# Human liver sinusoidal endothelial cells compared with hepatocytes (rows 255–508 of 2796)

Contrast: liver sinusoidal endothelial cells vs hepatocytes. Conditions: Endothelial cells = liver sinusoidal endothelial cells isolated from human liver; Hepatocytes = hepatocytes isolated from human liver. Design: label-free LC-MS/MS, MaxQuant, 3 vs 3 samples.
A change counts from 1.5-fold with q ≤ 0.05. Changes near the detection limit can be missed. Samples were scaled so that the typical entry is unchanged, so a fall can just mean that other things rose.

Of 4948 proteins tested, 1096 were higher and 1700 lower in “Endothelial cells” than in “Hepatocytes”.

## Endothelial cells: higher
{"gene": "GTF2A2", "protein name": "Transcription initiation factor IIA subunit 2", "fold": "18-fold"}
{"gene": "RALA", "protein name": "Ras-related protein Ral-A", "fold": "18-fold"}
{"gene": "ADGRF5", "protein name": "Adhesion G protein-coupled receptor F5", "fold": "17-fold"}
{"gene": "FLNC", "protein name": "Filamin-C", "fold": "17-fold"}
{"gene": "SERPINB6", "protein name": "Serpin B6", "fold": "17-fold"}
{"gene": "ADSS2", "protein name": "Adenylosuccinate synthetase isozyme 2", "fold": "17-fold"}
{"gene": "CIAPIN1", "protein name": "Anamorsin", "fold": "17-fold"}
{"gene": "NAA10", "protein name": "N-alpha-acetyltransferase 10", "fold": "17-fold"}
{"gene": "BAX", "protein name": "Apoptosis regulator BAX", "fold": "17-fold"}
{"gene": "IPO11", "protein name": "Importin-11", "fold": "16-fold"}
{"gene": "SPTLC2", "protein name": "Serine palmitoyltransferase 2", "fold": "16-fold"}
{"gene": "PCNA", "protein name": "Proliferating cell nuclear antigen", "fold": "16-fold"}
{"gene": "THOC5", "protein name": "THO complex subunit 5", "fold": "16-fold"}
{"gene": "HPS6", "protein name": "BLOC-2 complex member HPS6", "fold": "16-fold"}
{"gene": "EPHB4", "protein name": "Ephrin type-B receptor 4", "fold": "16-fold"}
{"gene": "DRAP1", "protein name": "Dr1-associated corepressor", "fold": "16-fold"}
{"gene": "GSK3B", "protein name": "Glycogen synthase kinase-3 beta", "fold": "16-fold"}
{"gene": "ABCF2", "protein name": "ATP-binding cassette sub-family F member 2", "fold": "15-fold"}
{"gene": "YBX3", "protein name": "Y-box-binding protein 3", "fold": "15-fold"}
{"gene": "MCM2", "protein name": "DNA replication licensing factor MCM2", "fold": "15-fold"}
{"gene": "SOAT1", "protein name": "Sterol O-acyltransferase 1", "fold": "15-fold"}
{"gene": "NID1", "protein name": "Nidogen-1", "fold": "15-fold"}
{"gene": "HSPG2", "protein name": "Basement membrane-specific heparan sulfate proteoglycan core protein", "fold": "15-fold"}
{"gene": "UTP20", "protein name": "Small subunit processome component 20 homolog", "fold": "15-fold"}
{"gene": "RECQL", "protein name": "ATP-dependent DNA helicase Q1", "fold": "15-fold"}
{"gene": "ITGA5", "protein name": "Integrin alpha-5", "fold": "14-fold"}
{"gene": "DNAJB4", "protein name": "DnaJ homolog subfamily B member 4", "fold": "14-fold"}
{"gene": "CLIC1", "protein name": "Chloride intracellular channel protein 1", "fold": "14-fold"}
{"gene": "NAP1L1", "protein name": "Nucleosome assembly protein 1-like 1", "fold": "14-fold"}
{"gene": "GMPS", "protein name": "GMP synthase [glutamine-hydrolyzing]", "fold": "14-fold"}
{"gene": "YES1", "protein name": "Tyrosine-protein kinase Yes", "fold": "14-fold"}
{"gene": "MAPRE1", "protein name": "Microtubule-associated protein RP/EB family member 1", "fold": "14-fold"}
{"gene": "NFKB2", "protein name": "Nuclear factor NF-kappa-B p100 subunit", "fold": "14-fold"}
{"gene": "MYADM", "protein name": "Myeloid-associated differentiation marker", "fold": "14-fold"}
{"gene": "JAK1", "protein name": "Tyrosine-protein kinase JAK1", "fold": "14-fold"}
{"gene": "SERPINH1", "protein name": "Serpin H1", "fold": "14-fold"}
{"gene": "SLC20A1", "protein name": "Sodium-dependent phosphate transporter 1", "fold": "13-fold"}
{"gene": "VIM", "protein name": "Vimentin", "fold": "13-fold"}
{"gene": "MVP", "protein name": "Major vault protein", "fold": "13-fold"}
{"gene": "AHNAK2", "protein name": "Protein AHNAK2", "fold": "13-fold"}
{"gene": "VAMP5", "protein name": "Vesicle-associated membrane protein 5", "fold": "13-fold"}
{"gene": "UBE2Q1", "protein name": "Ubiquitin-conjugating enzyme E2 Q1", "fold": "13-fold"}
{"gene": "NAA15", "protein name": "N-alpha-acetyltransferase 15, NatA auxiliary subunit", "fold": "13-fold"}
{"gene": "MAPK1", "protein name": "Mitogen-activated protein kinase 1", "fold": "13-fold"}
{"gene": "CRTAP", "protein name": "Cartilage-associated protein", "fold": "13-fold"}
{"gene": "ANKS1A", "protein name": "Ankyrin repeat and SAM domain-containing protein 1A", "fold": "13-fold"}
{"gene": "SGTA", "protein name": "Small glutamine-rich tetratricopeptide repeat-containing protein alpha", "fold": "13-fold"}
{"gene": "CRIP2", "protein name": "Cysteine-rich protein 2", "fold": "13-fold"}
{"gene": "NME4", "protein name": "Nucleoside diphosphate kinase, mitochondrial", "fold": "12-fold"}
{"gene": "FKBP9", "protein name": "Peptidyl-prolyl cis-trans isomerase FKBP9", "fold": "12-fold"}
{"gene": "POLR1A", "protein name": "DNA-directed RNA polymerase I subunit RPA1", "fold": "12-fold"}
{"gene": "CAPN2", "protein name": "Calpain-2 catalytic subunit", "fold": "12-fold"}
{"gene": "NUDCD1", "protein name": "NudC domain-containing protein 1", "fold": "12-fold"}
{"gene": "TBCB", "protein name": "Tubulin-folding cofactor B", "fold": "12-fold"}
{"gene": "OAS3", "protein name": "2'-5'-oligoadenylate synthase 3", "fold": "12-fold"}
{"gene": "EEF2K", "protein name": "Eukaryotic elongation factor 2 kinase", "fold": "12-fold"}
{"gene": "PLOD1", "protein name": "Procollagen-lysine,2-oxoglutarate 5-dioxygenase 1", "fold": "12-fold"}
{"gene": "BCL2L1", "protein name": "Bcl-2-like protein 1", "fold": "12-fold"}
{"gene": "TPBG", "protein name": "Trophoblast glycoprotein", "fold": "12-fold"}
{"gene": "NAA25", "protein name": "N-alpha-acetyltransferase 25, NatB auxiliary subunit", "fold": "12-fold"}
{"gene": "NT5E", "protein name": "5'-nucleotidase", "fold": "12-fold"}
{"gene": "TRIM47", "protein name": "E3 ubiquitin-protein ligase TRIM47", "fold": "11-fold"}
{"gene": "ZYX", "protein name": "Zyxin", "fold": "11-fold"}
{"gene": "PXN", "protein name": "Paxillin", "fold": "11-fold"}
{"gene": "LUC7L", "protein name": "Putative RNA-binding protein Luc7-like 1", "fold": "11-fold"}
{"gene": "EHD4", "protein name": "EH domain-containing protein 4", "fold": "11-fold"}
{"gene": "PSMG2", "protein name": "Proteasome assembly chaperone 2", "fold": "11-fold"}
{"gene": "CUL4B", "protein name": "Cullin-4B", "fold": "11-fold"}
{"gene": "TUBGCP3", "protein name": "Gamma-tubulin complex component 3", "fold": "11-fold"}
{"gene": "ITGAV", "protein name": "Integrin alpha-V", "fold": "11-fold"}
{"gene": "NKRF", "protein name": "NF-kappa-B-repressing factor", "fold": "11-fold"}
{"gene": "CEMIP2", "protein name": "Cell surface hyaluronidase CEMIP2", "fold": "11-fold"}
{"gene": "SRM", "protein name": "Spermidine synthase", "fold": "11-fold"}
{"gene": "UBXN1", "protein name": "UBX domain-containing protein 1", "fold": "11-fold"}
{"gene": "EPG5", "protein name": "Ectopic P granules protein 5 homolog", "fold": "11-fold"}
{"gene": "MPP1", "protein name": "55 kDa erythrocyte membrane protein", "fold": "11-fold"}
{"gene": "CPNE2", "protein name": "Copine-2", "fold": "11-fold"}
{"gene": "NISCH", "protein name": "Nischarin", "fold": "11-fold"}
{"gene": "UBE2O", "protein name": "(E3-independent) E2 ubiquitin-conjugating enzyme", "fold": "11-fold"}
{"gene": "PPP1R13L", "protein name": "RelA-associated inhibitor", "fold": "11-fold"}
{"gene": "RFC4", "protein name": "Replication factor C subunit 4", "fold": "10-fold"}
{"gene": "PRMT1", "protein name": "Protein arginine N-methyltransferase 1", "fold": "10-fold"}
{"gene": "TMX3", "protein name": "Protein disulfide-isomerase TMX3", "fold": "10-fold"}
{"gene": "VASP", "protein name": "Vasodilator-stimulated phosphoprotein", "fold": "10-fold"}
{"gene": "EHD1", "protein name": "EH domain-containing protein 1", "fold": "10-fold"}

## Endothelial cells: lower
{"gene": "ENPP1", "protein name": "Ectonucleotide pyrophosphatase/phosphodiesterase family member 1", "fold": "110-fold"}
{"gene": "OMA1", "protein name": "Metalloendopeptidase OMA1, mitochondrial", "fold": "110-fold"}
{"gene": "LONP2", "protein name": "Lon protease homolog 2, peroxisomal", "fold": "110-fold"}
{"gene": "AKR7A3", "protein name": "Aldo-keto reductase family 7 member A3", "fold": "110-fold"}
{"gene": "PC", "protein name": "Pyruvate carboxylase, mitochondrial", "fold": "110-fold"}
{"gene": "APOE", "protein name": "Apolipoprotein E", "fold": "100-fold"}
{"gene": "SUOX", "protein name": "Sulfite oxidase, mitochondrial", "fold": "100-fold"}
{"gene": "AKR1C2", "protein name": "Aldo-keto reductase family 1 member C2", "fold": "100-fold"}
{"gene": "RMDN2", "protein name": "Regulator of microtubule dynamics protein 2", "fold": "100-fold"}
{"gene": "SLC25A20", "protein name": "Mitochondrial carnitine/acylcarnitine carrier protein", "fold": "97-fold"}
{"gene": "TM7SF2", "protein name": "Delta(14)-sterol reductase TM7SF2", "fold": "95-fold"}
{"gene": "MMUT", "protein name": "Methylmalonyl-CoA mutase, mitochondrial", "fold": "93-fold"}
{"gene": "ACAA1", "protein name": "3-ketoacyl-CoA thiolase, peroxisomal", "fold": "92-fold"}
{"gene": "ARSD", "protein name": "Arylsulfatase D", "fold": "91-fold"}
{"gene": "TKFC", "protein name": "Triokinase/FMN cyclase", "fold": "91-fold"}
{"gene": "MCCC1", "protein name": "Methylcrotonoyl-CoA carboxylase subunit alpha, mitochondrial", "fold": "91-fold"}
{"gene": "SLC25A15", "protein name": "Mitochondrial ornithine transporter 1", "fold": "91-fold"}
{"gene": "CPT2", "protein name": "Carnitine O-palmitoyltransferase 2, mitochondrial", "fold": "90-fold"}
{"gene": "ECHS1", "protein name": "Enoyl-CoA hydratase, mitochondrial", "fold": "90-fold"}
{"gene": "C11orf54", "protein name": "Ester hydrolase C11orf54", "fold": "90-fold"}
{"gene": "GSTT1", "protein name": "Glutathione S-transferase theta-1", "fold": "89-fold"}
{"gene": "KATNA1", "protein name": "Katanin p60 ATPase-containing subunit A1", "fold": "89-fold"}
{"gene": "C1RL", "protein name": "Complement C1r subcomponent-like protein", "fold": "87-fold"}
{"gene": "BCKDHB", "protein name": "2-oxoisovalerate dehydrogenase subunit beta, mitochondrial", "fold": "85-fold"}
{"gene": "PCCB", "protein name": "Propionyl-CoA carboxylase beta chain, mitochondrial", "fold": "84-fold"}
{"gene": "ECI1", "protein name": "Enoyl-CoA delta isomerase 1, mitochondrial", "fold": "83-fold"}
{"gene": "DHRS3", "protein name": "Short-chain dehydrogenase/reductase 3", "fold": "83-fold"}
{"gene": "COQ5", "protein name": "2-methoxy-6-polyprenyl-1,4-benzoquinol methylase, mitochondrial", "fold": "82-fold"}
{"gene": "MPC2", "protein name": "Mitochondrial pyruvate carrier 2", "fold": "81-fold"}
{"gene": "KMT2D", "protein name": "Histone-lysine N-methyltransferase 2D", "fold": "81-fold"}
{"gene": "BPHL", "protein name": "Serine hydrolase BPHL", "fold": "81-fold"}
{"gene": "HADH", "protein name": "Hydroxyacyl-coenzyme A dehydrogenase, mitochondrial", "fold": "77-fold"}
{"gene": "COQ8A", "protein name": "Atypical kinase COQ8A, mitochondrial", "fold": "77-fold"}
{"gene": "PCCA", "protein name": "Propionyl-CoA carboxylase alpha chain, mitochondrial", "fold": "76-fold"}
{"gene": "DDT/DDTL", "protein name": "D-dopachrome decarboxylase", "fold": "75-fold"}
{"gene": "MCCC2", "protein name": "Methylcrotonoyl-CoA carboxylase beta chain, mitochondrial", "fold": "74-fold"}
{"gene": "DBT", "protein name": "Lipoamide acyltransferase component of branched-chain alpha-keto acid dehydrogenase complex, mitochondrial", "fold": "74-fold"}
{"gene": "GRHPR", "protein name": "Glyoxylate reductase/hydroxypyruvate reductase", "fold": "73-fold"}
{"gene": "NIPSNAP1", "protein name": "Protein NipSnap homolog 1", "fold": "73-fold"}
{"gene": "FAHD2A/FAHD2B", "protein name": "Oxaloacetate tautomerase FAHD2A, mitochondrial", "fold": "73-fold"}
{"gene": "ACOX1", "protein name": "Peroxisomal acyl-coenzyme A oxidase 1", "fold": "72-fold"}
{"gene": "VTN", "protein name": "Vitronectin", "fold": "71-fold"}
{"gene": "HIBCH", "protein name": "3-hydroxyisobutyryl-CoA hydrolase, mitochondrial", "fold": "70-fold"}
{"gene": "MAT1A", "protein name": "S-adenosylmethionine synthase isoform type-1", "fold": "65-fold"}
{"gene": "SDR39U1", "protein name": "Epimerase family protein SDR39U1", "fold": "65-fold"}
{"gene": "ACADM", "protein name": "Medium-chain specific acyl-CoA dehydrogenase, mitochondrial", "fold": "64-fold"}
{"gene": "TMEM135", "protein name": "Transmembrane protein 135", "fold": "63-fold"}
{"gene": "TST", "protein name": "Thiosulfate sulfurtransferase", "fold": "62-fold"}
{"gene": "DECR1", "protein name": "2,4-dienoyl-CoA reductase [(3E)-enoyl-CoA-producing], mitochondrial", "fold": "61-fold"}
{"gene": "RDH10", "protein name": "Retinol dehydrogenase 10", "fold": "61-fold"}
{"gene": "TMT1A", "protein name": "Thiol S-methyltransferase TMT1A", "fold": "60-fold"}
{"gene": "QPRT", "protein name": "Nicotinate-nucleotide pyrophosphorylase [carboxylating]", "fold": "59-fold"}
{"gene": "SURF1", "protein name": "Surfeit locus protein 1", "fold": "58-fold"}
{"gene": "SLC25A46", "protein name": "Mitochondrial outer membrane protein SLC25A46", "fold": "58-fold"}
{"gene": "ALDH1B1", "protein name": "Aldehyde dehydrogenase X, mitochondrial", "fold": "58-fold"}
{"gene": "ACAT1", "protein name": "Acetyl-CoA acetyltransferase, mitochondrial", "fold": "57-fold"}
{"gene": "HMGCL", "protein name": "Hydroxymethylglutaryl-CoA lyase, mitochondrial", "fold": "56-fold"}
{"gene": "FAH", "protein name": "Fumarylacetoacetase", "fold": "56-fold"}
{"gene": "PGM1", "protein name": "Phosphoglucomutase-1", "fold": "56-fold"}
{"gene": "PAFAH2", "protein name": "Platelet-activating factor acetylhydrolase 2, cytoplasmic", "fold": "55-fold"}
{"gene": "CAT", "protein name": "Catalase", "fold": "55-fold"}
{"gene": "SEPHS2", "protein name": "Selenide, water dikinase 2", "fold": "55-fold"}
{"gene": "ABCA6", "protein name": "ATP-binding cassette sub-family A member 6", "fold": "55-fold"}
{"gene": "TMEM256", "protein name": "Transmembrane protein 256", "fold": "54-fold"}
{"gene": "SPRYD4", "protein name": "SPRY domain-containing protein 4", "fold": "54-fold"}
{"gene": "CMBL", "protein name": "Carboxymethylenebutenolidase homolog", "fold": "54-fold"}
{"gene": "CPQ", "protein name": "Carboxypeptidase Q", "fold": "53-fold"}
{"gene": "SERPINF1", "protein name": "Pigment epithelium-derived factor", "fold": "52-fold"}
{"gene": "SLC67A1", "protein name": "Solute carrier family 67 member A1", "fold": "52-fold"}
{"gene": "CRAT", "protein name": "Carnitine O-acetyltransferase", "fold": "51-fold"}
{"gene": "DHRS7", "protein name": "Dehydrogenase/reductase SDR family member 7", "fold": "51-fold"}
{"gene": "SCCPDH", "protein name": "Saccharopine dehydrogenase-like oxidoreductase", "fold": "50-fold"}
{"gene": "ALDH3A2", "protein name": "Aldehyde dehydrogenase family 3 member A2", "fold": "50-fold"}
{"gene": "MARS2", "protein name": "Methionine--tRNA ligase, mitochondrial", "fold": "50-fold"}
{"gene": "NAXD", "protein name": "ATP-dependent (S)-NAD(P)H-hydrate dehydratase", "fold": "50-fold"}
{"gene": "TMOD1", "protein name": "Tropomodulin-1", "fold": "49-fold"}
{"gene": "GCSH", "protein name": "Glycine cleavage system H protein, mitochondrial", "fold": "49-fold"}
{"gene": "LHPP", "protein name": "Phospholysine phosphohistidine inorganic pyrophosphate phosphatase", "fold": "48-fold"}
{"gene": "AKR1C1", "protein name": "Aldo-keto reductase family 1 member C1", "fold": "48-fold"}
{"gene": "SLC25A25", "protein name": "Mitochondrial adenyl nucleotide antiporter SLC25A25", "fold": "47-fold"}
{"gene": "PFKFB1", "protein name": "6-phosphofructo-2-kinase/fructose-2,6-bisphosphatase 1", "fold": "47-fold"}
{"gene": "AKAP1", "protein name": "A-kinase anchor protein 1, mitochondrial", "fold": "47-fold"}
{"gene": "SLC25A16", "protein name": "Solute carrier family 25 member 16", "fold": "46-fold"}
{"gene": "CISD3", "protein name": "CDGSH iron-sulfur domain-containing protein 3, mitochondrial", "fold": "46-fold"}

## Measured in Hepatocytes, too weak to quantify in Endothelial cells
{"gene": "AKR1D1", "protein": "Aldo-keto reductase family 1 member D1", "replicates detected": "3/3"}
{"gene": "GLYCTK", "protein": "Glycerate kinase", "replicates detected": "3/3"}
{"gene": "PKP2", "protein": "Plakophilin-2", "replicates detected": "3/3"}
{"gene": "ASGR2", "protein": "Asialoglycoprotein receptor 2", "replicates detected": "3/3"}
{"gene": "ADHFE1", "protein": "Hydroxyacid-oxoacid transhydrogenase, mitochondrial", "replicates detected": "3/3"}
{"gene": "SAA2", "protein": "Serum amyloid A-2 protein", "replicates detected": "3/3"}
{"gene": "UROC1", "protein": "Urocanate hydratase", "replicates detected": "3/3"}
{"gene": "PALM3", "protein": "Paralemmin-3", "replicates detected": "3/3"}
{"gene": "CRP", "protein": "C-reactive protein", "replicates detected": "3/3"}
{"gene": "CYP4F2", "protein": "Cytochrome P450 4F2", "replicates detected": "3/3"}
{"gene": "CHDH", "protein": "Choline dehydrogenase, mitochondrial", "replicates detected": "3/3"}
{"gene": "ABCB11", "protein": "Bile salt export pump", "replicates detected": "3/3"}
{"gene": "GNMT", "protein": "Glycine N-methyltransferase", "replicates detected": "3/3"}
{"gene": "HAO2", "protein": "2-Hydroxyacid oxidase 2", "replicates detected": "3/3"}
{"gene": "NAT8", "protein": "N-acetyltransferase 8", "replicates detected": "3/3"}
{"gene": "SFXN5", "protein": "Sideroflexin-5", "replicates detected": "3/3"}
{"gene": "A1CF", "protein": "APOBEC1 complementation factor", "replicates detected": "3/3"}
{"gene": "ACACB", "protein": "Acetyl-CoA carboxylase 2", "replicates detected": "3/3"}
{"gene": "FGL1", "protein": "Fibrinogen-like protein 1", "replicates detected": "3/3"}
{"gene": "ITIH4", "protein": "Inter-alpha-trypsin inhibitor heavy chain H4", "replicates detected": "3/3"}
{"gene": "SLC22A1", "protein": "Solute carrier family 22 member 1", "replicates detected": "3/3"}
{"gene": "APOC1", "protein": "Apolipoprotein C-I", "replicates detected": "3/3"}
{"gene": "CFB", "protein": "Complement factor B", "replicates detected": "3/3"}
{"gene": "SLC25A18", "protein": "Mitochondrial glutamate carrier 2", "replicates detected": "3/3"}
{"gene": "SLCO1B3", "protein": "Solute carrier organic anion transporter family member 1B3", "replicates detected": "3/3"}
{"gene": "HOGA1", "protein": "4-hydroxy-2-oxoglutarate aldolase, mitochondrial", "replicates detected": "3/3"}
{"gene": "CFH", "protein": "Complement factor H", "replicates detected": "3/3"}
{"gene": "XDH", "protein": "Xanthine dehydrogenase/oxidase", "replicates detected": "3/3"}
{"gene": "DEFA3/DEFA1", "protein": "Neutrophil defensin 3", "replicates detected": "3/3"}
{"gene": "PLG", "protein": "Plasminogen", "replicates detected": "3/3"}
{"gene": "A1BG", "protein": "Alpha-1B-glycoprotein", "replicates detected": "3/3"}
{"gene": "UGT1A3", "protein": "UDP-glucuronosyltransferase 1A3", "replicates detected": "3/3"}
{"gene": "AMDHD1", "protein": "Probable imidazolonepropionase", "replicates detected": "3/3"}
{"gene": "PDZK1", "protein": "Na(+)/H(+) exchange regulatory cofactor NHE-RF3", "replicates detected": "3/3"}
{"gene": "C9", "protein": "Complement component C9", "replicates detected": "3/3"}
{"gene": "AMT", "protein": "Aminomethyltransferase, mitochondrial", "replicates detected": "3/3"}
{"gene": "SLC35D1", "protein": "Nucleotide sugar transporter SLC35D1", "replicates detected": "3/3"}
{"gene": "PIK3AP1", "protein": "Phosphoinositide 3-kinase adapter protein 1", "replicates detected": "3/3"}
{"gene": "ITIH1", "protein": "Inter-alpha-trypsin inhibitor heavy chain H1", "replicates detected": "3/3"}
{"gene": "C5", "protein": "Complement C5", "replicates detected": "3/3"}
{"gene": "FBP2", "protein": "Fructose-1,6-bisphosphatase isozyme 2", "replicates detected": "3/3"}
{"gene": "TFR2", "protein": "Transferrin receptor protein 2", "replicates detected": "3/3"}
{"gene": "BCO2", "protein": "Carotenoid-cleaving dioxygenase, mitochondrial", "replicates detected": "3/3"}
{"gene": "OGDHL", "protein": "2-oxoglutarate dehydrogenase-like, mitochondrial", "replicates detected": "3/3"}
{"gene": "SLC25A42", "protein": "Mitochondrial coenzyme A transporter SLC25A42", "replicates detected": "3/3"}
{"gene": "C1S", "protein": "Complement C1s subcomponent", "replicates detected": "3/3"}
{"gene": "TTC36", "protein": "Tetratricopeptide repeat protein 36", "replicates detected": "3/3"}
{"gene": "CGNL1", "protein": "Cingulin-like protein 1", "replicates detected": "3/3"}
{"gene": "GDA", "protein": "Guanine deaminase", "replicates detected": "3/3"}
{"gene": "F12", "protein": "Coagulation factor XII", "replicates detected": "3/3"}
{"gene": "FMO4", "protein": "Dimethylaniline monooxygenase [N-oxide-forming] 4", "replicates detected": "3/3"}
{"gene": "SLCO2B1", "protein": "Solute carrier organic anion transporter family member 2B1", "replicates detected": "3/3"}
{"gene": "SNTB1", "protein": "Beta-1-syntrophin", "replicates detected": "3/3"}
{"gene": "GLYATL1", "protein": "Glycine N-acyltransferase-like protein 1", "replicates detected": "3/3"}
{"gene": "GC", "protein": "Vitamin D-binding protein", "replicates detected": "3/3"}
{"gene": "HNMT", "protein": "Histamine N-methyltransferase", "replicates detected": "3/3"}
{"gene": "GYG2", "protein": "Glycogenin-2", "replicates detected": "3/3"}
{"gene": "APOH", "protein": "Beta-2-glycoprotein 1", "replicates detected": "3/3"}
{"gene": "MTHFS", "protein": "5-formyltetrahydrofolate cyclo-ligase", "replicates detected": "3/3"}
{"gene": "G6PC1", "protein": "Glucose-6-phosphatase catalytic subunit 1", "replicates detected": "3/3"}
{"gene": "ORM2", "protein": "Alpha-1-acid glycoprotein 2", "replicates detected": "3/3"}
{"gene": "ACADL", "protein": "Long-chain specific acyl-CoA dehydrogenase, mitochondrial", "replicates detected": "3/3"}
{"gene": "SLC38A3", "protein": "Sodium-coupled neutral amino acid transporter 3", "replicates detected": "3/3"}
{"gene": "C1R", "protein": "Complement C1r subcomponent", "replicates detected": "3/3"}
{"gene": "GLTPD2", "protein": "Glycolipid transfer protein domain-containing protein 2", "replicates detected": "3/3"}
{"gene": "ABCC3", "protein": "ATP-binding cassette sub-family C member 3", "replicates detected": "3/3"}
{"gene": "UGT2A3", "protein": "UDP-glucuronosyltransferase 2A3", "replicates detected": "3/3"}
{"gene": "LSR", "protein": "Lipolysis-stimulated lipoprotein receptor", "replicates detected": "3/3"}
{"gene": "CYP2C19", "protein": "Cytochrome P450 2C19", "replicates detected": "3/3"}
{"gene": "GJB1", "protein": "Gap junction beta-1 protein", "replicates detected": "3/3"}
{"gene": "F9", "protein": "Coagulation factor IX", "replicates detected": "3/3"}
{"gene": "HPGD", "protein": "15-hydroxyprostaglandin dehydrogenase [NAD(+)]", "replicates detected": "3/3"}
{"gene": "KNG1", "protein": "Kininogen-1", "replicates detected": "3/3"}
{"gene": "MTARC1", "protein": "Mitochondrial amidoxime-reducing component 1", "replicates detected": "3/3"}
{"gene": "RGN", "protein": "Regucalcin", "replicates detected": "3/3"}
{"gene": "CYP4V2", "protein": "Cytochrome P450 4V2", "replicates detected": "3/3"}
{"gene": "CLMN", "protein": "Calmin", "replicates detected": "3/3"}
{"gene": "CYP4F12", "protein": "Cytochrome P450 4F12", "replicates detected": "3/3"}
{"gene": "SLC22A9", "protein": "Organic anion transporter 7", "replicates detected": "3/3"}
{"gene": "CLDN1", "protein": "Claudin-1", "replicates detected": "3/3"}
{"gene": "TTR", "protein": "Transthyretin", "replicates detected": "3/3"}
{"gene": "ASPG", "protein": "60 kDa lysophospholipase", "replicates detected": "3/3"}
{"gene": "SLC38A4", "protein": "Sodium-coupled neutral amino acid transporter 4", "replicates detected": "3/3"}
{"gene": "AGMO", "protein": "Alkylglycerol monooxygenase", "replicates detected": "3/3"}
{"gene": "COBLL1", "protein": "Cordon-bleu protein-like 1", "replicates detected": "3/3"}